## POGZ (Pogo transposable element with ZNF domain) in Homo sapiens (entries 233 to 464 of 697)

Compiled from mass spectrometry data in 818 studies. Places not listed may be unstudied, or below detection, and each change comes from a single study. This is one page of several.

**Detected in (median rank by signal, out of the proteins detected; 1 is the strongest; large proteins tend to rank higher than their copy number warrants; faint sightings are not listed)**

- LNCaP cells: rank 2400 of 6000 (7 studies, 1300 to 2700)
- ChiPS4 cells: rank 1900 of 3900 (1 study)
- dentate gyrus: rank 2200 of 4900 (1 study)
- Huh7 cells: rank 2700 of 7400 (9 studies, middle half 2500 to 3000)
- fibroblasts: rank 2600 of 7000 (4 studies, 1400 to 3000)
- SK-BR-3 cells: rank 2300 of 5600 (3 studies, 250 to 2600)
- PEER cells: rank 1800 of 3400 (1 study)
- astrocytes (Homo sapiens with Human immunodeficiency virus 1 with Severe acute respiratory syndrome coronavirus 2): rank 2300 of 5600 (1 study)
- ML-2 cells: rank 2400 of 5800 (1 study)
- UM-UC-3 cells: rank 2000 of 4100 (2 studies, 1700 to 2400)
- EA.hy926 cells: rank 2800 of 7900 (2 studies, 2600 to 3000)
- CuFi-5 cells: rank 1900 of 3700 (1 study)
- KG-1a cells: rank 2500 of 6000 (1 study)
- OVCAR-8 cells: rank 2500 of 6300 (2 studies, 1800 to 3200)
- KG-1 cells: rank 2500 of 6000 (1 study)
- MD55A3 cells: rank 2800 of 7700 (1 study)
- EOL-1 cells: rank 2500 of 5900 (1 study)
- Mono-Mac-6 cells: rank 2500 of 6000 (1 study)
- cardiac organoids: rank 2300 of 5200 (2 studies, 2200 to 2500)
- HT-29 cells: rank 2800 of 7500 (5 studies, 1400 to 3500)
- liver sinusoidal endothelial cells: rank 2700 of 6800 (1 study)
- fibroblasts (Homo sapiens with Murine respirovirus): rank 2800 of 7300 (1 study)
- HSB-2 cells: rank 1900 of 3300 (1 study)
- osteoblasts: rank 2700 of 7100 (1 study)
- OECM-1 cells: rank 2700 of 6700 (1 study)
- OCI-AML5 cells: rank 2500 of 5900 (1 study)
- THP-1 macrophages (Homo sapiens with Vaccinia virus): rank 2800 of 7200 (1 study)
- astrocytes (Homo sapiens with Severe acute respiratory syndrome coronavirus 2): rank 2400 of 5600 (1 study)
- SeAx cells: rank 1900 of 3500 (1 study)
- PC-3 cells: rank 2700 of 7000 (6 studies, 2100 to 4100)
- OMM2.3 cells: rank 1900 of 3300 (1 study)
- low-grade serous ovarian carcinoma cell lines: rank 2400 of 5500 (1 study)
- BT-474 cells: rank 2500 of 5600 (3 studies, 2200 to 2600)
- T47D cells: rank 2500 of 5600 (5 studies, 2100 to 2900)
- MKL-1 cells (Homo sapiens with Merkel cell polyomavirus): rank 2100 of 3900 (1 study)
- A549 cells: rank 2700 of 6700 (20 studies, middle half 2400 to 3100)
- MNT-1 cells: rank 2500 of 5800 (2 studies, 2400 to 2700)
- AMO-1 cells: rank 2100 of 3900 (2 studies, 1400 to 2700)
- 143B cells: rank 2200 of 4500 (1 study)
- SKM-1 cells: rank 2600 of 6000 (1 study)
- KM12L4a cells: rank 2500 of 5600 (1 study)
- MOLT-16 cells: rank 1900 of 3400 (1 study)
- prostate cancer organoids: rank 2800 of 7100 (1 study)
- Ramos cells: rank 2700 of 6600 (3 studies, 1900 to 4400)
- Flp-In 293 cells: rank 2900 of 7700 (1 study)
- peripheral blood mononuclear cells: rank 2600 of 5900 (3 studies, 1700 to 3200)
- A375R cells: rank 2500 of 5600 (1 study)
- MM.1S cells: rank 2500 of 5600 (8 studies, middle half 1900 to 2800)
- VCaP cells: rank 2700 of 6300 (2 studies, 2000 to 3300)
- astrocytes: rank 2500 of 5600 (1 study)
- fibroblasts (Homo sapiens with human cytomegalovirus): rank 2800 of 6600 (1 study)
- U937 cells: rank 2500 of 5400 (6 studies, 1800 to 3000)
- HaCaT cells (Homo sapiens with Human alphaherpesvirus 1): rank 2600 of 5800 (1 study)
- MOLM-13 cells: rank 2600 of 5800 (3 studies, 2300 to 3400)
- lung: rank 3400 of 9800 (2 studies, 2500 to 4300)
- Caco-2 cells (Homo sapiens with Severe acute respiratory syndrome coronavirus 2): rank 2500 of 5200 (3 studies, 2200 to 3000)
- KMS-34 cells: rank 2300 of 4700 (1 study)
- KM12 cells: rank 2800 of 6700 (1 study)
- retinal pigment epithelium: rank 2900 of 7100 (1 study)
- cardiac microtissues: rank 1800 of 2800 (1 study)
- HEK293 Flp-In cells: rank 3200 of 8400 (1 study)
- pancreatic cancer cells: rank 2700 of 6300 (3 studies, 570 to 3300)
- lung adenocarcinoma cells: rank 2900 of 7100 (2 studies, 840 to 5000)
- A549 cells (Homo sapiens with Influenza B virus): rank 2500 of 5300 (1 study)
- mesenchymal stem cells: rank 2900 of 6900 (2 studies, 2800 to 2900)
- kidney tubular epithelial cells: rank 3300 of 9200 (1 study)
- SD-1 cells: rank 2600 of 5700 (1 study)
- liver: rank 2800 of 6600 (2 studies, 2000 to 3600)
- memory T cells: rank 2600 of 5500 (1 study)
- GP2d cells: rank 2700 of 6200 (1 study)
- CD4+ CAR-T cells: rank 2500 of 5100 (1 study)
- ovarian tumor: rank 3000 of 7300 (3 studies, 1900 to 4500)
- Calu-3 cells: rank 3000 of 7400 (2 studies, 2900 to 3100)
- NB4 cells: rank 2700 of 6000 (1 study)
- MM6 cells: rank 2700 of 5900 (1 study)
- CD34+ bone marrow cells: rank 2300 of 4100 (1 study)
- SF188 cells: rank 1800 of 2800 (1 study)
- luminal progenitor cells: rank 2700 of 5800 (1 study)
- SUM159PT cells: rank 2700 of 6000 (4 studies, 1900 to 3600)
- iPSC-derived endothelial cells: rank 2900 of 6700 (1 study)
- IGROV1 cells: rank 2600 of 5200 (1 study)
- RKO cells: rank 2900 of 6500 (6 studies, 1600 to 3700)
- HepG2 cells: rank 3000 of 7000 (16 studies, middle half 2800 to 3300)
- pancreatic neuroendocrine neoplasm: rank 3000 of 7000 (1 study)
- Calu-3 cells (Homo sapiens with Severe acute respiratory syndrome coronavirus 2): rank 3100 of 7400 (3 studies, 2600 to 3100)
- U251 cells: rank 2900 of 6600 (2 studies, 2200 to 3700)
- T cells: rank 2400 of 4600 (4 studies, 2200 to 3000)
- A549 cells (Homo sapiens with Severe acute respiratory syndrome coronavirus 2): rank 2800 of 6000 (2 studies, 2600 to 2900)
- mobilized peripheral blood CD34+ cells: rank 3300 of 8300 (1 study)
- RERF-LC-KJ cells: rank 2100 of 3300 (1 study)
- Patu-T cells: rank 1900 of 2800 (1 study)
- HFFF2 cells (Homo sapiens with Human betaherpesvirus 5): rank 3000 of 6800 (1 study)
- HEK293T cells (Homo sapiens with Severe acute respiratory syndrome coronavirus 2): rank 2600 of 5200 (1 study)
- LUHMES cells: rank 2500 of 4700 (2 studies, 2100 to 2900)
- H460 cells: rank 2900 of 6500 (1 study)
- HFFF-TERT fibroblasts (Homo sapiens with human cytomegalovirus): rank 2800 of 5800 (1 study)
- KURAMOCHI cells: rank 2600 of 5100 (1 study)
- AC16 cells (Homo sapiens with Severe acute respiratory syndrome coronavirus 2): rank 2400 of 4400 (1 study)
- breast: rank 3000 of 6600 (2 studies, 1600 to 4300)
- iPSC-derived astrocytes: rank 3000 of 6900 (3 studies, 2400 to 3100)
- ME-1 cells: rank 2800 of 5800 (1 study)
- OCI-AML2 cells: rank 2700 of 5200 (2 studies, 2500 to 2800)
- OE33 cells: rank 2500 of 4600 (2 studies, 1500 to 3400)
- monocyte-derived mature dendritic cells (Homo sapiens with Human alphaherpesvirus 1): rank 2300 of 3900 (1 study)
- Caco-2 cells: rank 2900 of 6000 (4 studies, 2600 to 3000)
- LNCaP AI cells: rank 3000 of 6700 (1 study)
- iPSC-derived macrophages: rank 3500 of 9100 (1 study)
- blood neutrophils: rank 2600 of 5000 (1 study)
- WM239A cells: rank 3100 of 7200 (1 study)
- spleen: rank 2100 of 3200 (1 study)
- SK-MEL-2 cells: rank 3000 of 6600 (1 study)
- H441 cells: rank 3200 of 7600 (3 studies, 1800 to 4200)
- U-87 MG cells: rank 3300 of 7900 (2 studies, 2800 to 3800)
- 92-1 cells: rank 2000 of 2900 (1 study)
- DLD-1 cells: rank 2500 of 4600 (7 studies, 1600 to 3600)
- colon cancer cells: rank 2900 of 6100 (1 study)
- Kasumi-1 cells: rank 2500 of 4500 (3 studies, 2200 to 2700)
- K562 cells: rank 3100 of 6900 (16 studies, middle half 2700 to 3500)
- tumor pericytes: rank 2800 of 5600 (1 study)
- SK-MEL-147 cells: rank 3400 of 8000 (1 study)
- MV4-11 cells: rank 3200 of 7000 (4 studies, 2700 to 3500)
- SK-N-SH cells: rank 2200 of 3300 (1 study)
- endothelial colony forming cells: rank 3500 of 8300 (1 study)
- transplanted colon organoids: rank 2600 of 4700 (1 study)
- skin fibroblasts: rank 3100 of 6500 (2 studies, 1700 to 4500)
- NLF cells: rank 2300 of 3600 (1 study)
- MCF10A cells: rank 3300 of 7200 (5 studies, 2600 to 3800)
- mesangial cells: rank 3200 of 6800 (1 study)
- stem cell-derived islets: rank 2600 of 4700 (1 study)
- iPSC-derived midbrain progenitor cells: rank 3200 of 6700 (1 study)
- THP-1 macrophages: rank 2900 of 5500 (6 studies, 2300 to 3800)
- OV81.2 cells: rank 3300 of 7200 (1 study)
- hTERT RPE-1 cells: rank 3400 of 7800 (2 studies, 2700 to 4200)
- HCT-15 cells: rank 3000 of 5900 (2 studies, 2300 to 3700)
- AC16 cells: rank 3100 of 6500 (2 studies, 2600 to 3700)
- Expi293F cells: rank 2300 of 3400 (1 study)
- granulosa cells: rank 2800 of 5200 (2 studies, 2700 to 2900)
- brain microvascular endothelial cells: rank 2900 of 5300 (3 studies, 2200 to 3200)
- HaCaT cells: rank 3600 of 8400 (3 studies, 2500 to 3700)
- tonsil: rank 2800 of 5000 (1 study)
- A549 cells (Homo sapiens with Influenza A virus): rank 3300 of 7100 (4 studies, 2600 to 4200)
- A-498 cells: rank 3400 of 7400 (1 study)
- synovial membrane: rank 3300 of 7000 (1 study)
- skin-derived mast cells: rank 2500 of 4100 (1 study)
- NCI-H2030 cells: rank 3000 of 5600 (2 studies, 2900 to 3100)
- NCI-H292 cells: rank 3100 of 6000 (1 study)
- HFF-1 cells: rank 3400 of 7200 (2 studies, 3000 to 3700)
- HFFF2 cells: rank 3200 of 6700 (1 study)
- AsPC-1 cells: rank 2900 of 5300 (2 studies, 2500 to 3300)
- naive pluripotent stem cells: rank 2600 of 4300 (1 study)
- GSC456 glioblastoma stem cells: rank 3400 of 7000 (1 study)
- foreskin fibroblasts: rank 3400 of 7200 (1 study)
- enteroids: rank 3200 of 6300 (1 study)
- H4 cells: rank 2900 of 5100 (1 study)
- teratoma: rank 2300 of 3400 (1 study)
- bone marrow plasma cells: rank 3100 of 5900 (1 study)
- HUVEC: rank 3500 of 7500 (4 studies, 2500 to 3700)
- myotubes: rank 2800 of 4800 (1 study)
- GAMG cells: rank 3400 of 7000 (2 studies)
- stem cell-derived cardiomyocyte aggregates: rank 2500 of 4000 (1 study)
- cerebellum: rank 2500 of 3700 (1 study)
- AGS cells: rank 3300 of 6400 (2 studies, 3000 to 3600)
- patient-derived glioblastoma cells: rank 2600 of 4100 (1 study)
- iPSC-derived astrocytes (Homo sapiens with JC polyomavirus): rank 3600 of 7600 (1 study)
- blastocyst: rank 3100 of 5800 (1 study)
- bone marrow stromal stem cells: rank 2500 of 3700 (1 study)
- DKFZ-BT66 cells: rank 3100 of 5700 (1 study)
- iPSC-derived myoblasts: rank 3100 of 5700 (1 study)
- SW1463 cells: rank 3900 of 8600 (1 study)
- NIH:OVCAR-3 cells: rank 3000 of 4900 (1 study)
- pericytes: rank 3400 of 6500 (1 study)
- dermal microvascular endothelial cells: rank 3400 of 6700 (2 studies, 3300 to 3600)
- SNU-387 cells: rank 3400 of 6300 (2 studies, 1800 to 4900)
- endothelial cells: rank 2800 of 4300 (1 study)
- valve interstitial cells: rank 3700 of 7600 (1 study)
- Huh7 xenograft tumor (Homo sapiens with Mus musculus): rank 2800 of 4400 (1 study)
- BeWo b30 cells: rank 2700 of 4000 (1 study)
- HEL cells: rank 3200 of 5500 (1 study)
- brain endothelial cells: rank 3900 of 8500 (1 study)
- A431 cells: rank 3800 of 8000 (2 studies, 3200 to 4500)
- NCI-H1975 cells: rank 3800 of 7900 (1 study)
- BT40 cells: rank 2900 of 4600 (1 study)
- HK-2 cells: rank 2900 of 4600 (2 studies, 2700 to 3200)
- RCC4 cells: rank 3500 of 6300 (1 study)
- colorectal cancer organoids: rank 3500 of 6300 (2 studies, 2500 to 4400)
- breast tumor: rank 3000 of 4600 (3 studies, 2700 to 3400)
- LGG275 astrocytoma cells: rank 3200 of 5300 (1 study)
- glioblastoma cells: rank 3700 of 7200 (3 studies, 2100 to 4600)
- leukemic stem/progenitor cells: rank 3900 of 7800 (1 study)
- HK-2 cells (Homo sapiens with Severe acute respiratory syndrome coronavirus 2): rank 2900 of 4300 (1 study)
- Burkitt lymphoma tumor: rank 3100 of 4900 (1 study)
- pericytes (Homo sapiens with Human immunodeficiency virus 1 with Severe acute respiratory syndrome coronavirus 2): rank 3600 of 6500 (1 study)
- cancer-associated fibroblasts: rank 3600 of 6700 (2 studies, 3000 to 4300)
- iPSC-derived midbrain dopaminergic neurons: rank 3600 of 6800 (2 studies, 3500 to 3800)
- pericytes (Homo sapiens with Severe acute respiratory syndrome coronavirus 2): rank 3600 of 6500 (1 study)
- bladder cancer cell lines: rank 3100 of 4900 (1 study)
- HFF-1 cells (Homo sapiens with Human betaherpesvirus 5): rank 3200 of 5100 (1 study)
- SW620 cells: rank 3700 of 6800 (3 studies, 3700 to 4600)
- DU145 cells: rank 3500 of 6000 (1 study)
- monocyte-derived macrophages: rank 3500 of 6200 (2 studies, 3500 to 3600)
- vertebra bone marrow: rank 3300 of 5400 (1 study)
- craniopharyngioma: rank 3300 of 5300 (1 study)
- DKFZ-BT40 cells: rank 3400 of 5600 (1 study)
- ES-2 cells: rank 3100 of 4800 (1 study)
- OVSAHO cells: rank 3200 of 5000 (1 study)
- umbilical vein endothelial cells: rank 3500 of 5900 (3 studies, 1400 to 3600)
- cholangiocytes: rank 3900 of 7500 (1 study)
- SK-OV-3 cells: rank 3200 of 4900 (2 studies, 3100 to 3300)
- SW480 cells: rank 3900 of 7400 (6 studies, 1800 to 4700)
- aortic endothelial cells: rank 4300 of 8600 (1 study)
- CaOV3 cells: rank 3300 of 5000 (1 study)
- pancreatic tumor: rank 4200 of 8200 (2 studies, 4000 to 4400)
- dermal fibroblasts: rank 3600 of 6200 (4 studies, 3100 to 4400)
- BLM cells: rank 4100 of 7700 (1 study)
- articular chondrocytes: rank 3900 of 7200 (1 study)
- SK-MEL-239 cells: rank 3200 of 4700 (1 study)
- BJ-5ta cells: rank 3700 of 6400 (1 study)
- MEG-01 cells: rank 4000 of 7300 (2 studies, 3600 to 4400)
- pelvis: rank 3500 of 5400 (1 study)
- NCI-H23 cells: rank 3500 of 5400 (2 studies, 1600 to 5400)
- lung endothelial cells: rank 4400 of 8500 (1 study)
- LS1034 cells: rank 4200 of 7900 (1 study)
- hippocampal graft (Homo sapiens with Mus musculus): rank 4200 of 7600 (1 study)
- kidney endothelial cells: rank 4400 of 8500 (1 study)
- liver endothelial cells: rank 4400 of 8400 (1 study)
- exocrine pancreas: rank 3700 of 5800 (2 studies, 3000 to 4300)
- IMR-90 cells: rank 4200 of 7500 (1 study)
- HUVEC-CS cells: rank 3800 of 5900 (1 study)
- cardiac endothelial cells: rank 4500 of 8400 (1 study)
- MFM223 and MDA-MB-231 cells: rank 4100 of 6900 (1 study)
- metastatic pancreatic ductal adenocarcinoma tumor: rank 4200 of 7000 (1 study)
- placenta barrier model: rank 4300 of 7200 (1 study)